## Urine metabolites in germ-free mice mono-colonized with Citrobacter portucalensis versus germ-free mice

Adult male germ-free Swiss Webster mice were colonized with the enterobacterium Citrobacter portucalensis and compared with germ-free controls nine days later. Urine was analysed by hydrophilic-interaction LC-MS against a library of authentic standards. Many Enterobacteriaceae carry tryptophanase, which converts dietary tryptophan to indole. The host liver then oxidizes and sulfates indole to indoxyl sulfate, which is excreted in urine.

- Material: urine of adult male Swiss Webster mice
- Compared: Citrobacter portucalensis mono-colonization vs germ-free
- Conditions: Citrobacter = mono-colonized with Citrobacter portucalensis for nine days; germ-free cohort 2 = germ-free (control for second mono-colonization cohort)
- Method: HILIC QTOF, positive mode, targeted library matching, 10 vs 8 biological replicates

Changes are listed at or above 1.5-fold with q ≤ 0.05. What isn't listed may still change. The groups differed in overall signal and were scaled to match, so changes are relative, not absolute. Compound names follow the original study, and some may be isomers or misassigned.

Of 74 compounds tested, 1 was higher and none lower in “Citrobacter” than in “germ-free cohort 2”.

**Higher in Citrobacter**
- Indoxyl sulfate  63×, q=0.001

Indoxyl sulfate rises about 63-fold. It is a classic host–microbe co-metabolite: bacteria make the indole, and the host converts it to indoxyl sulfate. It is also a uremic toxin that accumulates when kidney function is poor.